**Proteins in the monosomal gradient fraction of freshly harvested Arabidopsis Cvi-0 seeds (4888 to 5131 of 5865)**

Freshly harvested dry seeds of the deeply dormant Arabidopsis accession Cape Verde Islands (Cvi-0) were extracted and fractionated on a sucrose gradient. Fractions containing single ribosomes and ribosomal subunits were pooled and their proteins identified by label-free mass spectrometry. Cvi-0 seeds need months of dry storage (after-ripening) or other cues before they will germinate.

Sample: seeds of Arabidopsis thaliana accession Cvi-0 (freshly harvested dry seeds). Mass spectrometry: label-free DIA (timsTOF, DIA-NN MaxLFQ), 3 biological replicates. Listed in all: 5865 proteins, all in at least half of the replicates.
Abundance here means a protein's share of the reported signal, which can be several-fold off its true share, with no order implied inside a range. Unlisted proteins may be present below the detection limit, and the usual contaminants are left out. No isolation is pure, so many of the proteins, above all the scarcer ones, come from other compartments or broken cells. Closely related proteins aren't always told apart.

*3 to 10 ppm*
  AAA1 (Katanin p60 ATPase-containing subunit A1) [Q9SEX2]: known location: cytoplasm and cytoskeleton
  AAE16 (Probable acyl-activating enzyme 16, chloroplastic) [Q9LK39]: known location: plastid and chloroplast
  AAP19-1 (AP-1 complex subunit sigma-1) [Q8LEZ8]: known location: Golgi and cytoplasmic vesicle
  ABA3 (Molybdenum cofactor sulfurase) [Q9C5X8]
  ABC1 (Protein ABC transporter 1, mitochondrial) [Q9SBB2]: known location: mitochondrion
  ABC1K7 (Protein ACTIVITY OF BC1 COMPLEX KINASE 7, chloroplastic) [B9DGY1]: known location: plastid and chloroplast
  ABHD11 (Alpha/beta-Hydrolases superfamily protein) [Q9T0G1]
  ACS12 (Probable aminotransferase ACS12) [Q8GYY0]
  ADT1 (Arogenate dehydratase/prephenate dehydratase 1, chloroplastic) [Q9SA96]: known location: plastid and chloroplast
  AGD7 (ADP-ribosylation factor GTPase-activating protein AGD7) [O80925]: known location: Golgi
  AGD9 (Probable ADP-ribosylation factor GTPase-activating protein AGD9) [Q9FIQ0]
  AHL19 (AT-hook motif nuclear-localized protein 19) [Q9SR17]: known location: nucleus
  AHL25 (AT-hook motif nuclear-localized protein 25) [Q6DBQ1]: known location: nucleus
  ALPHA-ADR (AP-2 complex subunit alpha-1) [Q8LPL6]: known location: membrane and coated pit
  APG3 (Peptide chain release factor APG3, chloroplastic) [Q8RX79]: known location: plastid and chloroplast
  APUM24 (Pumilio homolog 24) [Q9LRZ3]: known location: nucleus and nucleolus
  ARP3 (Actin-related protein 3) [Q9SAF1]: known location: cytoplasm and cytoskeleton
  ASN3 (Asparagine synthetase [glutamine-hydrolyzing] 3) [Q9LFU1]
  At1g01500 (Uncharacterized protein At1g01500) [Q8GUH2]: known location: membrane
  At1g02020 (Nitroreductase family protein) [O23673]
  At1g02370 (Pentatricopeptide repeat-containing protein At1g02370, mitochondrial) [Q9FZ24]: known location: mitochondrion
  At1g04040 (At1g04040/F21M11_2) [Q9ZWC4]
  At1g08220 (ATPase complex subunit) [Q0WRX7]
  At1g22410 (Phospho-2-dehydro-3-deoxyheptonate aldolase) [Q9SK84]
  At1g22600 (Late embryogenesis abundant protein (LEA) family protein) [Q9SKA2]
  At1g22750 (AT1G22750 protein) [O64379]
  At1g24300 (GYF domain-containing protein) [F4I983]
  At1g27900 (Probable pre-mRNA-splicing factor ATP-dependent RNA helicase DEAH4) [Q93Y16]
  At1g33610 (Leucine-rich repeat (LRR) family protein) [F4HR91]
  At1g48970 (Translation initiation factor eIF2B subunit delta) [F4I048]
  At1g54610 (Probable serine/threonine-protein kinase At1g54610) [Q9ZVM9]
  At1g67360 (REF/SRPP-like protein At1g67360) [Q9FYF7]
  At1g73390 (At1g73390) [Q9FX34]
  At2g03270 (DNA helicase) [O81047]
  At2g13290 (Beta-1,4-N-acetylglucosaminyltransferase family protein) [Q9SKF0]
  At2g17320 (AT2G17320 protein) [B9DH75]
  At2g47010 (At2g47010/F14M4.16) [Q944A3]
  At3g03570 (Signal transducer, putative (DUF3550/UPF0682)) [F4J153]
  At3g07850 (Exopolygalacturonase clone GBGA483) [P49063]: known location: secreted and cell wall
  At3g10030 (UMP kinase) [Q94JR1]
  At3g12640 (RNA binding (RRM/RBD/RNP motifs) family protein) [Q9LTX1]
  At3g14075 (AT3g14070/MAG2_2) [Q94AB1]
  At3g15160 (AP-5 complex subunit zeta-1) [Q8H1F1]
  At3g16850 (Pectin lyase-like superfamily protein) [Q94C86]
  At3g17780 (Endoplasmic reticulum transmembrane protein) [Q9LSH0]
  At3g25680 (SLH domain protein) [F4JA39]
  At3g47670 (pectinesterase) [F4JCN4]
  At3g54130 (Ataxin-3 homolog) [Q9M391]: known location: nucleus
  At3g58130 (N-acetylglucosaminylphosphatidylinositol deacetylase) [Q6DBN0]
  At3g58690 (Protein kinase superfamily protein) [F4J5Y7]
  At3g59780 (Rhodanese/Cell cycle control phosphatase superfamily protein) [F4J9G2]
  At4g13210 (Putative pectate lyase 14) [Q9SVQ6]
  At4g14385 (Histone acetyltransferase subunit NuA4-domain protein) [Q93VF4]
  At4g15955 (Alpha/beta-Hydrolases superfamily protein) [F4JKY3]
  At4g18230 (UDP-N-acetylglucosamine transferase subunit ALG14) [Q84R09]
  At4g19880 (Glutathione S-transferase family protein) [F4JU03]
  At4g19900 (Uncharacterized protein At4g19900) [P0C8Q4]
  At4g22300 (Probable carboxylesterase SOBER1-like) [Q8GYK2]
  At4g22320 (Golgin family A protein) [Q8GYJ0]
  At4g26620 (Sucrase-like protein) [Q8LFZ9]
  At4g37820 (Transmembrane protein) [Q9T069]
  At4g39150 (AT4g39150/T22F8_50) [Q9T024]
  At5g10020 (Probable inactive receptor kinase At5g10020) [Q0WR59]: known location: membrane
  At5g16040 (At5g16040) [Q9LFS0]
  At5g16870 (peptidyl-tRNA hydrolase) [Q1H5E3]
  At5g17570 (At5g17570) [A2RVM4]
  At5g27430 (Signal peptidase complex subunit 3B) [Q53YF3]: known location: endoplasmic reticulum
  At5g27450 (Mevalonate kinase) [P46086]: known location: cytoplasm
  At5g51130 (Probable RNA methyltransferase At5g51130) [Q6NPC9]
  At5g53310 (AT5g53310/K19E1_11) [Q9ASY2]
  At5g64500 (Probable sphingolipid transporter spinster homolog 2) [Q9FLG8]: known location: late endosome membrane and lysosome
  At5g65840 (Thioredoxin superfamily protein) [Q8L5Y8]
  ATS1 (Glycerol-3-phosphate acyltransferase, chloroplastic) [Q43307]: known location: plastid and chloroplast
  ATSEC62 (Translocation protein SEC62) [Q9LIH2]
  ATTIM21L-2 (At3g56430) [Q9LXZ7]
  AVT6A (Amino acid transporter AVT6A) [Q9LI61]: known location: membrane
  B'GAMMA/B'ZETA (Serine/threonine protein phosphatase 2A 59 kDa regulatory subunit B' gamma isoform) [Q8RW96]: known location: cytoplasm and cytosol
  BAM2 (Beta-amylase 2, chloroplastic) [O65258]: known location: plastid and chloroplast
  BIO2 (Biotin synthase, mitochondrial) [P54967]: known location: mitochondrion
  BLP2 (Putative acetyl-CoA carboxylase biotin-containing subunit) [Q8GRT9]
  BOR3 (Probable boron transporter 3) [Q93Z13]: known location: membrane
  BTAF1 (TATA-binding protein-associated factor BTAF1) [B5BT18]: known location: nucleus
  CCaP2 (Cytosolic calcium-binding protein 2) [O65370]: known location: cytoplasm and cytosol
  CGS1 (Cystathionine gamma-synthase 1, chloroplastic) [P55217]: known location: plastid and chloroplast
  CHI3 (Probable chalcone--flavanone isomerase 3) [Q8VZW3]
  CHLM (Magnesium protoporphyrin IX methyltransferase, chloroplastic) [Q9SW18]: known location: plastid and chloroplast
  CKL2 (Casein kinase 1-like protein 2) [Q9CAI5]: known location: cytoplasm and nucleus
  CPK8 (Calcium-dependent protein kinase 8) [Q42438]: known location: cell membrane
  CPL1 (RNA polymerase II C-terminal domain phosphatase-like 1) [Q5YDB6]: known location: nucleus
  CTEXP (Kinase family with ARM repeat domain-containing protein) [F4II29]
  CTU2 (Cytoplasmic tRNA 2-thiolation protein 2) [O65628]: known location: cytoplasm
  CYP40 (Peptidyl-prolyl cis-trans isomerase CYP40) [Q9C566]: known location: cytoplasm
  CYP71B20/CYP71B19 (Cytochrome P450 71B20) [Q9LTM3]: known location: membrane
  CYP721A1 (Cytochrome P450, family 721, subfamily A, polypeptide 1) [Q9FRK4]
  DCAF1 (DDB1- and CUL4-associated factor homolog 1) [Q9M086]: known location: nucleus
  DELTA-ADR (AP-3 complex subunit delta) [Q9C744]: known location: cytoplasm and Golgi
  DL3755W (Ubiquitin fusion degradation UFD1 family protein) [A0A1P8B7F5]
  DTX37 (Protein DETOXIFICATION 37) [O80695]: known location: membrane
  ECA2 (Calcium-transporting ATPase 2, endoplasmic reticulum-type) [O23087]: known location: membrane
  EMB2247 (Valine--tRNA ligase, chloroplastic/mitochondrial 2) [F4KE63]: known location: plastid and chloroplast
  ENODL12 (Early nodulin-like protein 12) [Q9M0A1]: known location: cell membrane
  EP3 (Endochitinase EP3) [Q9M2U5]
  EREL1 (PX domain-containing protein EREL1) [F4JTJ2]: known location: cytoplasm and cytosol
  ESMD1 (Protein ESMERALDA 1) [Q9ZVF7]: known location: Golgi
  F1C9.29 (F1C9.29 protein) [Q9S7R2]
  F24K9.9 (At3g11420) [Q9CAY4]
  F6D8.36 (At1g52420) [Q9SSP6]
  FAE1 (3-ketoacyl-CoA synthase 18) [Q38860]: known location: microsome membrane
  FBL11 (BTB/POZ domain-containing protein FBL11) [Q8S8F2]
  FBL4 (F-box/LRR-repeat protein 4) [Q9C5D2]
  FEN1 (Flap endonuclease 1) [O65251]: known location: nucleus and nucleolus
  FKBP17-2 (Peptidyl-prolyl cis-trans isomerase FKBP17-2, chloroplastic) [Q9LDY5]: known location: plastid and chloroplast
  FKBP42 (Peptidyl-prolyl cis-trans isomerase FKBP42) [Q9LDC0]: known location: cell membrane and vacuole
  FLA2 (Fasciclin-like arabinogalactan protein 2) [Q9SU13]: known location: cell membrane
  FPA (Flowering time control protein FPA) [Q8LPQ9]: known location: nucleus
  FTSHI1 (Probable inactive ATP-dependent zinc metalloprotease FTSHI 1, chloroplastic) [O22993]: known location: plastid and chloroplast
  FYPP1 (Phytochrome-associated serine/threonine-protein phosphatase 1) [Q9SX52]: known location: cytoplasm
  GALS3 (Galactan beta-1,4-galactosyltransferase GALS3) [O65431]: known location: Golgi
  GBPL1 (Guanylate-binding family protein) [F4I2I5]
  GC5 (Golgin candidate 5) [Q0WVL7]: known location: Golgi and cytoplasm
  GLCAT14A (Beta-glucuronosyltransferase GlcAT14A) [Q9FLD7]: known location: Golgi
  GLP8 (Germin-like protein subfamily 2 member 3) [P93000]: known location: secreted and extracellular space
  GPA1 (Guanine nucleotide-binding protein alpha-1 subunit) [P18064]: known location: cell membrane
  GPI8 (Peptidase C13 family) [Q8GYI6]
  GSO2 (LRR receptor-like serine/threonine-protein kinase GSO2) [Q9FIZ3]: known location: cell membrane
  GSTF12 (Glutathione S-transferase F12) [Q9FE46]: known location: cytoplasm and cytosol
  GSTU13 (Glutathione S-transferase U13) [Q9FUS6]: known location: cytoplasm and cytosol
  HERK1 (Receptor-like protein kinase HERK 1) [Q9LX66]: known location: cell membrane
  HIPP39 (Heavy metal-associated isoprenylated plant protein 39) [O03982]
  HMG2 (3-hydroxy-3-methylglutaryl-coenzyme A reductase 2) [P43256]: known location: endoplasmic reticulum
  IMPL1 (Phosphatase IMPL1, chloroplastic) [Q94F00]: known location: plastid and chloroplast
  ISA3 (Isoamylase 3, chloroplastic) [Q9M0S5]: known location: plastid and chloroplast
  IWS1 (Protein IWS1 homolog 1) [F4ICK8]: known location: nucleus
  JOX1 (Jasmonate-induced oxygenase 1) [Q9SRM3]
  KPHMT2 (3-methyl-2-oxobutanoate hydroxymethyltransferase 2, mitochondrial) [Q9M315]: known location: mitochondrion
  KU70 (ATP-dependent DNA helicase 2 subunit KU70) [Q9FQ08]: known location: nucleus and cytoplasm
  LACS1 (Long chain acyl-CoA synthetase 1) [O22898]: known location: endoplasmic reticulum
  LCYB (Lycopene beta/epsilon cyclase protein) [Q0WVA1]
  LLR1 (Di-glucose binding protein with Leucine-rich repeat domain-containing protein) [F4ICJ5]
  LUH (Transcriptional corepressor LEUNIG_HOMOLOG) [O48847]: known location: nucleus
  M3KE1 (MAP3K epsilon protein kinase 1) [Q9LJD8]: known location: cytoplasm and cytoskeleton
  MAG2L (RINT1-like protein MAG2L) [Q8GXP1]: known location: endoplasmic reticulum
  MAK10 (MAK10 homologue) [F4IRD3]
  MBD9 (Methyl-CpG-binding domain-containing protein 9) [Q9SGH2]: known location: nucleus
  MIRO2 (Mitochondrial Rho GTPase 2) [F4J0W4]: known location: mitochondrion
  MKK3 (Mitogen-activated protein kinase kinase 3) [O80396]: known location: nucleus and cytoplasm
  MKP1 (Protein-tyrosine-phosphatase MKP1) [Q9C5S1]: known location: cytoplasm and cytosol
  MNF13.19 (Transmembrane protein) [Q84K38]
  MRO11.20 (At5g23760) [Q2HIM4]
  MRS2-10 (Magnesium transporter MRS2-10) [Q9SAH0]: known location: cell membrane
  MSD23.3 (Phosphatidylinositol-glycan biosynthesis class X-like protein) [F4KIV8]
  MSL1 (Mechanosensitive ion channel protein 1, mitochondrial) [Q8VZL4]: known location: mitochondrion
  MTERF24 (F19K23.4 protein) [O04576]
  MTP1 (Metal tolerance protein 1) [Q9ZT63]: known location: vacuole
  MXC17.8 (AT5g24690/MXC17_8) [Q93W02]
  MXH1.10 (EXS (ERD1/XPR1/SYG1) family protein) [Q8VYS9]
  MYH9.9 (Splicing factor, CC1-like protein) [Q93Y25]
  NAC002 (NAC domain-containing protein 2) [Q39013]: known location: nucleus
  NAC60 (NAC domain-containing protein 60) [Q9LXL9]: known location: membrane and nucleus
  NADK3 (NADH kinase) [Q500Y9]: known location: cytoplasm
  NHL8 (RBR-type E3 ubiquitin transferase) [Q9LQM5]
  NKS1 (Ubiquitin-associated protein (DUF1068)) [Q94AM8]
  NRP2/NRP1 (NAP1-related protein 2) [Q8LC68]: known location: cytoplasm and nucleus
  NRPD4 (DNA-directed RNA polymerases IV and V subunit 4) [Q6DBA5]: known location: nucleus
  NTL9 (Protein NTM1-like 9) [F4JN35]: known location: cell membrane and endoplasmic reticulum
  NUGWD1 (At5g11240) [B5X503]
  OFUT35 (O-fucosyltransferase 35) [Q94BY4]: known location: membrane
  OHP2 (Light-harvesting complex-like protein OHP2, chloroplastic) [Q9FEC1]: known location: plastid and chloroplast
  OMTF3 (S-adenosyl-L-methionine-dependent methyltransferases superfamily protein) [Q9M266]
  PABN1 (Polyadenylate-binding protein 1) [Q93VI4]: known location: nucleus and cytoplasm
  PAE9 (Pectin acetylesterase 9) [B9DFR3]: known location: secreted and cell wall
  PAP15 (Purple acid phosphatase 15) [Q9SFU3]: known location: secreted
  PATL4 (Patellin-4) [Q94C59]: known location: membrane and cytoplasm
  PCH2 (Pachytene checkpoint protein 2 homolog) [Q8H1F9]: known location: chromosome
  PCO1 (Plant cysteine oxidase 1) [Q9LXG9]: known location: nucleus and cytoplasm
  PDF1B (Peptide deformylase 1B, chloroplastic/mitochondrial) [Q9FUZ2]: known location: plastid and chloroplast
  PDV2 (Plastid division protein PDV2) [Q9XII1]: known location: plastid and chloroplast
  PEL1 (Protein PELOTA 1) [Q9ZT87]: known location: cytoplasm and nucleus
  PHB3 (Prohibitin-3, mitochondrial) [O04331]: known location: cell membrane and mitochondrion
  PKL (CHD3-type chromatin-remodeling factor PICKLE) [Q9S775]: known location: nucleus
  PLDBETA1 (Phospholipase D beta 1) [P93733]: known location: cytoplasm and membrane
  PLM (Protein PHLOEM UNLOADING MODULATOR) [Q9XIG2]: known location: membrane
  PMAT1 (Phenolic glucoside malonyltransferase 1) [Q940Z5]
  POLD1 (DNA polymerase delta catalytic subunit) [Q9LVN7]: known location: nucleus
  PPK4 (non-specific serine/threonine protein kinase) [F4ISN5]
  PPME1 (Pectinesterase PPME1) [Q84WM7]: known location: endoplasmic reticulum and Golgi
  PRA1F2 (PRA1 family protein F2) [Q9C889]: known location: endosome membrane and vacuole
  PRP40A (Pre-mRNA-processing protein 40A) [B6EUA9]: known location: nucleus
  PSI3 (Protein PSK SIMULATOR 3) [P0DO24]: known location: nucleus
  PTAC12 (Protein PLASTID TRANSCRIPTIONALLY ACTIVE 12, chloroplastic) [F4IHY7]: known location: plastid and chloroplast
  PTB (Polypyrimidine tract-binding protein homolog 1) [Q9MAC5]: known location: nucleus
  PUB4 (U-box domain-containing protein 4) [O22193]
  RAD23B (Ubiquitin receptor RAD23b) [Q84L33]: known location: nucleus and cytoplasm
  RBOHD (Respiratory burst oxidase homolog protein D) [Q9FIJ0]: known location: membrane
  REM19 (B3 domain-containing protein REM19) [Q9XIB5]: known location: nucleus
  RER1 (Protein RETICULATA-RELATED 1, chloroplastic) [Q9FGP9]: known location: plastid and chloroplast
  RH17 (DEAD-box ATP-dependent RNA helicase 17) [Q7XJN0]
  RH51 (DEAD-box ATP-dependent RNA helicase 51) [Q9LIH9]
  RHIP1 (RGS1-HXK1-interacting protein 1) [Q84K90]
  RIBA1 (Bifunctional riboflavin biosynthesis protein RIBA 1, chloroplastic) [P47924]: known location: plastid and chloroplast
  RRP6L2 (Protein RRP6-like 2) [A9LLI7]: known location: nucleus and nucleolus
  RSH1 (Putative GTP diphosphokinase RSH1, chloroplastic) [F4JHA2]: known location: plastid and chloroplast
  SAC8 (Phosphoinositide phosphatase SAC8) [Q96328]: known location: endoplasmic reticulum
  SAMC1 (S-adenosylmethionine carrier 1, chloroplastic/mitochondrial) [Q94AG6]: known location: mitochondrion and plastid
  SAR1B (Small COPII coat GTPase SAR1B) [Q01474]: known location: endoplasmic reticulum and Golgi
  SBT6.1 (Subtilisin-like protease SBT6.1) [Q0WUG6]: known location: Golgi
  SCPL34 (Serine carboxypeptidase-like 34) [Q0WPR4]: known location: secreted
  SEC (Probable UDP-N-acetylglucosamine--peptide N-acetylglucosaminyltransferase SEC) [Q9M8Y0]
  SEI2 (Seipin-2) [F4I340]: known location: endoplasmic reticulum
  SKI3 (Tetratricopeptide repeat protein SKI3) [F4I3Z5]: known location: cytoplasm
  SKIP22 (F-box protein SKIP22) [Q9ZUB8]: known location: nucleus
  SNL2 (Paired amphipathic helix protein Sin3-like 2) [Q9LFQ3]: known location: nucleus
  SPT6 (Transcription elongation factor SPT6 homolog) [A8MS85]: known location: nucleus
  SQS2 (Inactive squalene synthase 2) [O65688]: known location: endoplasmic reticulum
  SRF6 (Protein STRUBBELIG-RECEPTOR FAMILY 6) [Q9C8M9]: known location: membrane
  SSRP1 (FACT complex subunit SSRP1) [Q05153]: known location: nucleus and chromosome
  STP7 (Sugar transport protein 7) [O04249]: known location: cell membrane
  SYCO (Cysteine--tRNA ligase, chloroplastic/mitochondrial) [F4IPY2]: known location: plastid and chloroplast
  TAF2 (Transcription initiation factor TFIID subunit 2) [Q8LPF0]: known location: nucleus
  TBR (Protein trichome birefringence) [Q9FG35]: known location: membrane
  TGD3 (Protein TRIGALACTOSYLDIACYLGLYCEROL 3, chloroplastic) [Q9AT00]: known location: plastid and chloroplast
  TIC56 (Protein TIC 56, chloroplastic) [Q7Y1W1]: known location: plastid and chloroplast
  TOUSLED (Serine/threonine-protein kinase TOUSLED) [Q39238]: known location: nucleus
  TPS10 (Probable alpha,alpha-trehalose-phosphate synthase [UDP-forming] 10) [O80738]
  TPS15 (Terpenoid synthase 15) [Q9LS76]: known location: cytoplasm
  TRB1 (Telomere repeat-binding factor 1) [Q8VWK4]: known location: nucleus and nucleolus
  TRM82 (tRNA (guanine-N(7)-)-methyltransferase non-catalytic subunit) [Q93WD7]
  TRZ3 (tRNase Z TRZ3, mitochondrial) [Q8VYS2]: known location: mitochondrion and nucleus
  UBC27 (Ubiquitin-conjugating enzyme E2 27) [Q9FI61]
  UBN1 (Ubinuclein-1) [Q8RX78]: known location: nucleus and nucleolus
  UBP2 (Ubiquitin carboxyl-terminal hydrolase 2) [Q8W4N3]
  ULP2B (Probable ubiquitin-like-specific protease 2B) [Q8L7S0]
  UNE6 (LUC7 related protein) [A0A1I9LRM4]
  VIP5 (Protein RTF1 homolog) [Q9C950]: known location: nucleus
  VIR (Protein virilizer homolog) [F4J8G7]: known location: nucleus and nucleoplasm
  WDR12 (Ribosome biogenesis protein WDR12 homolog) [Q9LF27]: known location: nucleus and nucleolus
  WDS (WD repeat-containing protein WDS homolog) [Q9FND4]: known location: cytoplasm
  XBAT35 (Putative E3 ubiquitin-protein ligase XBAT35) [Q4FE47]
  XI-B (Myosin-8) [F4I460]: known location: cytoplasm
  XI-H (Myosin-14) [F4JM19]
  XI-K (Myosin-17) [F4K5J1]: known location: cytoplasm
  XRN4 (5'-3' exoribonuclease 4) [Q9FQ04]: known location: cytoplasm
  YSL8 (Probable metal-nicotianamine transporter YSL8) [Q6R3K4]: known location: membrane
  YY1 (Zinc finger transcription factor YY1) [Q2V3L3]: known location: nucleus